# Proteome of untreated adult male Lewis rat heart (day-7 sham control) [1-217 of 6743]

Hearts were collected from adult male Lewis rats one week after a sham procedure without radiation. They served as controls in a study of single-dose cardiac radioablation, and proteins were quantified with isobaric tandem mass tags.

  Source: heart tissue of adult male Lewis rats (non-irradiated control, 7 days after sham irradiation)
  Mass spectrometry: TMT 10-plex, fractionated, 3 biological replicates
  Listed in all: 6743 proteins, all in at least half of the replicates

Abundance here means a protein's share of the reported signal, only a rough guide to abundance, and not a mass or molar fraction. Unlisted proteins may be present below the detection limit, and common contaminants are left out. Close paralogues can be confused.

  Myh6, Myosin-6 | 73000 ppm
  Atp5f1a, ATP synthase F(1) complex subunit alpha, mitochondrial | 12000 ppm
  Actn2, Actinin alpha 2 | 9300 ppm
  Myl2, Myosin regulatory light chain 2, ventricular/cardiac muscle isoform | 8800 ppm
  Atp2a2, Sarcoplasmic/endoplasmic reticulum calcium ATPase 2 | 8800 ppm
  Mybpc3, Myosin-binding protein C, cardiac-type | 7900 ppm
  Atp5f1b, ATP synthase F(1) complex catalytic subunit beta, mitochondrial | 7400 ppm
  Myom2, Myomesin 2 | 6900 ppm
  Myl3, Myosin light chain 3 | 6700 ppm
  Plec, Plectin | 6200 ppm
  Myh7, Myosin-7 | 5700 ppm
  Myom1, Myomesin 1 | 5600 ppm
  Slc25a4, ADP/ATP translocase 1 | 5600 ppm
  Des, Desmin | 5100 ppm
  Nnt, Nicotinamide nucleotide transhydrogenase | 5000 ppm
  Dsp, Desmoplakin | 4900 ppm
  Alb, Albumin | 4300 ppm
  Idh2, Isocitrate dehydrogenase [NADP], mitochondrial | 4300 ppm
  Ckm, Creatine kinase M-type | 4100 ppm
  Tnnt2, Tnnt2 protein | 4000 ppm
  Obscn, Obscurin, cytoskeletal calmodulin and titin-interacting RhoGEF | 4000 ppm
  Sptbn1, Spectrin beta chain | 3900 ppm
  Ndufs1, NADH-ubiquinone oxidoreductase 75 kDa subunit, mitochondrial | 3800 ppm
  Aco2, Aconitate hydratase, mitochondrial | 3700 ppm
  Ckmt2, Ckmt2 protein | 3600 ppm
  Nebl, Nebulette | 3600 ppm
  Ahnak, AHNAK nucleoprotein | 3600 ppm
  Dmd, Dystrophin | 3500 ppm
  Vcl, Vinculin | 3300 ppm
  Cox4i1, Cytochrome c oxidase subunit 4 isoform 1, mitochondrial | 3200 ppm
  Flnc, Filamin-C | 3200 ppm
  Ldhb, L-lactate dehydrogenase B chain | 3200 ppm
  Hadha, Trifunctional enzyme subunit alpha, mitochondrial | 3200 ppm
  Mb, Myoglobin | 3100 ppm
  Immt, MICOS complex subunit MIC60 | 3100 ppm
  Acadl, Long-chain specific acyl-CoA dehydrogenase, mitochondrial | 3100 ppm
  Mdh2, Malate dehydrogenase, mitochondrial | 3000 ppm
  Ogdh, 2-oxoglutarate dehydrogenase complex component E1 | 3000 ppm
  Tnni3, Troponin I, cardiac muscle | 3000 ppm
  Sdha, Succinate dehydrogenase [ubiquinone] flavoprotein subunit, mitochondrial | 2900 ppm
  Acsl1, Long-chain-fatty-acid--CoA ligase 1 | 2900 ppm
  M0R8M9, Uncharacterized protein | 2900 ppm
  Q7TMZ9, Cardiac titin N2B isoform | 2800 ppm
  Slc25a3, Phosphate carrier protein, mitochondrial | 2700 ppm
  Atp5pb, ATP synthase peripheral stalk subunit b, mitochondrial | 2700 ppm
  Pygm, Alpha-1,4 glucan phosphorylase | 2700 ppm
  Lama2, Laminin subunit alpha 2 | 2600 ppm
  Got2, Aspartate aminotransferase, mitochondrial | 2600 ppm
  Vdac1, Non-selective voltage-gated ion channel VDAC1 | 2600 ppm
  Mir100hgl, Glyceraldehyde-3-phosphate dehydrogenase | 2500 ppm
  Atp5po, ATP synthase peripheral stalk subunit OSCP, mitochondrial | 2500 ppm
  Acadvl, Acyl-Coenzyme A dehydrogenase, very long chain | 2400 ppm
  Uqcrc2, Cytochrome b-c1 complex subunit 2, mitochondrial | 2400 ppm
  Acat1, Acetyl-CoA acetyltransferase, mitochondrial | 2300 ppm
  Hspa9, Stress-70 protein, mitochondrial | 2300 ppm
  Cs, Citrate synthase | 2300 ppm
  Hadhb, Trifunctional enzyme subunit beta, mitochondrial | 2300 ppm
  Hspd1, 60 kDa heat shock protein, mitochondrial | 2200 ppm
  Dync1h1, Cytoplasmic dynein 1 heavy chain 1 | 2200 ppm
  Ndufv1, NADH dehydrogenase [ubiquinone] flavoprotein 1, mitochondrial | 2200 ppm
  Acaa2, 3-ketoacyl-CoA thiolase, mitochondrial | 2200 ppm
  Aldoa, Fructose-bisphosphate aldolase A | 2200 ppm
  Fbn1, Fibrillin 1 | 2200 ppm
  Uqcrc1, Cytochrome b-c1 complex subunit 1, mitochondrial | 2100 ppm
  Atp1a1, Sodium/potassium-transporting ATPase subunit alpha-1 | 2100 ppm
  Atp5pd, ATP synthase peripheral stalk subunit d, mitochondrial | 2000 ppm
  Hbb, Globin a4 | 2000 ppm
  Ndufs2, NADH dehydrogenase [ubiquinone] iron-sulfur protein 2, mitochondrial | 2000 ppm
  Q7TN00, Cardiac titin N2BA isoform | 2000 ppm
  Tln2, Talin 2 | 1900 ppm
  Pdha1, Pyruvate dehydrogenase E1 component subunit alpha | 1900 ppm
  Oxct1, Succinyl-CoA:3-ketoacid coenzyme A transferase 1, mitochondrial | 1900 ppm
  Myh9, Myosin, heavy polypeptide 9, non-muscle | 1900 ppm
  Pdhb, Pyruvate dehydrogenase E1 component subunit beta, mitochondrial | 1900 ppm
  Uqcrfs1, Cytochrome b-c1 complex subunit Rieske, mitochondrial | 1900 ppm
  C3, Complement C3 | 1900 ppm
  Tnnc1, Cardiac troponin C | 1900 ppm
  Srl, Sarcalumenin | 1800 ppm
  Etfdh, Electron transfer flavoprotein-ubiquinone oxidoreductase, mitochondrial | 1800 ppm
  Hk1, Hexokinase-1 | 1800 ppm
  Hsp90ab1, Heat shock protein HSP 90-beta | 1800 ppm
  Ttn, Titin | 1800 ppm
  Tf, Serotransferrin | 1700 ppm
  Ldb3, LIM domain-binding 3 | 1700 ppm
  Pkm, Pyruvate kinase PKM | 1700 ppm
  Lamc1, Laminin subunit gamma 1 | 1700 ppm
  Fabp3, Fatty acid-binding protein, heart | 1700 ppm
  Sdhb, Succinate dehydrogenase [ubiquinone] iron-sulfur subunit, mitochondrial | 1700 ppm
  Sucla2, Succinate-CoA ligase subunit beta | 1700 ppm
  A1i3, Alpha-1-inhibitor 3 | 1700 ppm
  Fhl2, Four and a half LIM domains protein 2 | 1700 ppm
  Pgk1, Phosphoglycerate kinase 1 | 1700 ppm
  Cox5b, Cytochrome c oxidase subunit 5B, mitochondrial | 1600 ppm
  Lmna, Lamin A, isoform CRA_b | 1600 ppm
  Dld, Dihydrolipoyl dehydrogenase, mitochondrial | 1600 ppm
  Anxa6, Annexin | 1600 ppm
  Aldh6a1, Aldehyde dehydrogenase family 6, subfamily A1, isoform CRA_b | 1600 ppm
  Eno3, Beta-enolase | 1600 ppm
  Ldha, L-lactate dehydrogenase A chain | 1500 ppm
  Hspg2, Heparan sulfate proteoglycan 2 | 1500 ppm
  Opa1, Dynamin-like GTPase OPA1, mitochondrial | 1500 ppm
  Echs1, Enoyl-CoA hydratase, mitochondrial | 1500 ppm
  Lamb1, Laminin subunit beta 1 | 1500 ppm
  Dlat, Dihydrolipoyllysine-residue acetyltransferase component of pyruvate dehydrogenase complex, mitochondrial | 1500 ppm
  Mdh1, Malate dehydrogenase, cytoplasmic | 1500 ppm
  Ndufa10, NADH dehydrogenase [ubiquinone] 1 alpha subcomplex subunit 10, mitochondrial | 1500 ppm
  Casq2, Calsequestrin | 1400 ppm
  Hadh, Hydroxyacyl-coenzyme A dehydrogenase, mitochondrial | 1400 ppm
  Ndufa9, NADH dehydrogenase [ubiquinone] 1 alpha subcomplex subunit 9, mitochondrial | 1400 ppm
  Pcca, Propionyl-CoA carboxylase alpha chain, mitochondrial | 1400 ppm
  Vdac2, Non-selective voltage-gated ion channel VDAC2 | 1300 ppm
  Cpt2, Carnitine O-palmitoyltransferase 2, mitochondrial | 1300 ppm
  Slc25a11, Mitochondrial 2-oxoglutarate/malate carrier protein | 1300 ppm
  Sptb, Spectrin beta chain | 1300 ppm
  Cryab, Alpha-crystallin B chain | 1300 ppm
  Vdac3, Non-selective voltage-gated ion channel VDAC3 | 1300 ppm
  Col1a1, Collagen alpha-1(I) chain | 1300 ppm
  Hspa5, Endoplasmic reticulum chaperone BiP | 1300 ppm
  Aldh2, Aldehyde dehydrogenase, mitochondrial | 1300 ppm
  Myoz2, Myozenin 2 | 1300 ppm
  Uqcrb, Cytochrome b-c1 complex subunit 7 | 1300 ppm
  Cox5a, Cytochrome c oxidase subunit 5A, mitochondrial | 1300 ppm
  Cltc, Clathrin heavy chain 1 | 1300 ppm
  Tufm, Elongation factor Tu, mitochondrial | 1200 ppm
  Eef2, Elongation factor 2 | 1200 ppm
  Vim, Vimentin | 1200 ppm
  Cox6c2, Cytochrome c oxidase subunit 6C-2 | 1200 ppm
  Fh, Fumarate hydratase, mitochondrial | 1200 ppm
  Cmya5, Cardiomyopathy-associated 5 | 1200 ppm
  Col6a1, Collagen type VI alpha 1 chain | 1200 ppm
  Ccdc141, Coiled-coil domain-containing protein 141 | 1200 ppm
  Phb2, Prohibitin-2 | 1200 ppm
  Hist1h2bo, Histone H2B | 1200 ppm
  Tln1, RCG55135, isoform CRA_b | 1200 ppm
  Dlst, Dihydrolipoamide S-succinyltransferase (E2 component of 2-oxo-glutarate complex), isoform CRA_a | 1200 ppm
  Dysf, Dysferlin | 1200 ppm
  Ndufa4, NDUFA4, mitochondrial complex-associated | 1200 ppm
  Agl, Amylo-1, 6-glucosidase, 4-alpha-glucanotransferase (Glycogen debranching enzyme, glycogen storage disease type III) (Predicted), isoform CRA_a | 1200 ppm
  Nipsnap2, Glioblastoma amplified sequence | 1100 ppm
  Idh3a, Isocitrate dehydrogenase [NAD] subunit alpha, mitochondrial | 1100 ppm
  Speg, Striated muscle-specific serine/threonine-protein kinase | 1100 ppm
  Naca, Nascent polypeptide-associated complex subunit alpha | 1100 ppm
  Lamb2, Laminin subunit beta-2 | 1100 ppm
  H4c2, Histone H4 | 1100 ppm
  Eef1a2, Elongation factor 1-alpha 2 | 1100 ppm
  Tuba4a, Tubulin alpha-4A chain | 1100 ppm
  Flna, Filamin A | 1100 ppm
  Aifm1, Apoptosis-inducing factor 1, mitochondrial | 1100 ppm
  Got1, Aspartate aminotransferase, cytoplasmic | 1100 ppm
  D3Z874, Uncharacterized protein | 1100 ppm
  Dst, Dystonin | 1100 ppm
  Atp5pf, ATP synthase peripheral stalk subunit F6, mitochondrial | 1100 ppm
  Ywhae, 14-3-3 protein epsilon | 1100 ppm
  Cpt1b, Carnitine O-palmitoyltransferase 1, muscle isoform | 1100 ppm
  Slc25a12, Electrogenic aspartate/glutamate antiporter SLC25A12, mitochondrial | 1100 ppm
  Ndufs8, NADH dehydrogenase (Ubiquinone) Fe-S protein 8 (Predicted), isoform CRA_a | 1100 ppm
  Etfa, Electron transfer flavoprotein subunit alpha, mitochondrial | 1100 ppm
  Acads, Short-chain specific acyl-CoA dehydrogenase, mitochondrial | 1000 ppm
  Tns1, Tensin 1 | 1000 ppm
  Chchd3, MICOS complex subunit | 1000 ppm
  Ndufb7, NADH dehydrogenase (Ubiquinone) 1 beta subcomplex, 7 (Predicted) | 1000 ppm
  Trim72, Tripartite motif-containing protein 72 | 1000 ppm
  Nid1, Nidogen-1 | 1000 ppm
  Ndufa13, NADH:ubiquinone oxidoreductase subunit A13 | 1000 ppm
  Atp5me, ATP synthase F(0) complex subunit e, mitochondrial | 1000 ppm
  Cavin1, Caveolae-associated protein 1 | 1000 ppm
  Pgam2, Phosphoglycerate mutase 2 | 990 ppm
  Glud1, Glutamate dehydrogenase 1, mitochondrial | 980 ppm
  Msn, Moesin | 970 ppm
  Ech1, Delta(3,5)-Delta(2,4)-dienoyl-CoA isomerase, mitochondrial | 970 ppm
  Plin4, Perilipin 4 | 970 ppm
  Vcp, Transitional endoplasmic reticulum ATPase | 970 ppm
  Pdlim5, PDZ and LIM domain protein 5 | 970 ppm
  Ctnna1, Catenin (Cadherin associated protein), alpha 1 | 960 ppm
  Col6a2, Collagen type VI alpha 2 chain | 960 ppm
  Etfb, Electron transfer flavoprotein subunit beta | 950 ppm
  Suclg2, Succinate-CoA ligase subunit beta | 940 ppm
  Myh11, Myosin-11 | 940 ppm
  P56571, ES1 protein homolog, mitochondrial | 930 ppm
  Jup, Junction plakoglobin | 930 ppm
  Cox6b1, Cytochrome c oxidase subunit | 920 ppm
  Macf1, Microtubule-actin cross-linking factor 1 | 920 ppm
  Pfkm, ATP-dependent 6-phosphofructokinase | 910 ppm
  Pygb, Glycogen phosphorylase, brain form | 900 ppm
  Gpi, Glucose-6-phosphate isomerase | 900 ppm
  Ndufs3, NADH dehydrogenase (Ubiquinone) Fe-S protein 3 (Predicted), isoform CRA_c | 890 ppm
  Map4, Microtubule-associated protein | 890 ppm
  Ndufb10, NADH:ubiquinone oxidoreductase subunit B10 | 880 ppm
  Pkp2, Plakophilin-2 | 870 ppm
  Nme2, Nucleoside diphosphate kinase B | 860 ppm
  Xirp2, Xin actin-binding repeat-containing protein 2 | 850 ppm
  Canx, Calnexin | 850 ppm
  Ndufs7, NADH dehydrogenase (Ubiquinone) Fe-S protein 7 | 840 ppm
  Maoa, Amine oxidase | 840 ppm
  Myo1c, Unconventional myosin-Ic | 840 ppm
  Cyc1, Cytochrome c-1 | 840 ppm
  Ndufc2, NADH dehydrogenase [ubiquinone] 1 subunit C2 | 820 ppm
  Crat, Carnitine O-acetyltransferase | 820 ppm
  Afg3l2, AFG3-like matrix AAA peptidase subunit 2 | 810 ppm
  Ppp1r12b, Protein phosphatase 1, regulatory (Inhibitor) subunit 12B (Predicted) | 800 ppm
  Q9JJ49, Titin | 800 ppm
  Actb, Actin, cytoplasmic 1 | 800 ppm
  Fn1, Fibronectin | 800 ppm
  Anxa2, Annexin A2 | 790 ppm
  A1m, Alpha-1-macroglobulin | 790 ppm
  Letm1, Mitochondrial proton/calcium exchanger protein | 780 ppm
  Pgm1, Pgm1 protein | 780 ppm
  Myh14, Myosin heavy chain 14 | 780 ppm
  Ivd, Isovaleryl-CoA dehydrogenase, mitochondrial | 770 ppm
  Hist2h3c2, Histone H3 | 770 ppm
  Acadm, Medium-chain specific acyl-CoA dehydrogenase, mitochondrial | 770 ppm
  Acta1, Actin, alpha skeletal muscle | 770 ppm
  Ehd1, EH domain-containing protein 1 | 770 ppm
  Cycs, Cytochrome c, somatic | 770 ppm
  Sod2, Superoxide dismutase [Mn], mitochondrial | 760 ppm
  Ndufv2, NADH dehydrogenase [ubiquinone] flavoprotein 2, mitochondrial | 760 ppm
  Lama5, Laminin subunit alpha 5 | 750 ppm

Sarcomeric proteins dominate the list, including alpha-myosin heavy chain, actinin-2, the ventricular myosin light chains and cardiac myosin-binding protein C. Alongside them sit the calcium pump SERCA2 and abundant mitochondrial enzymes. Albumin comes from blood held in the tissue.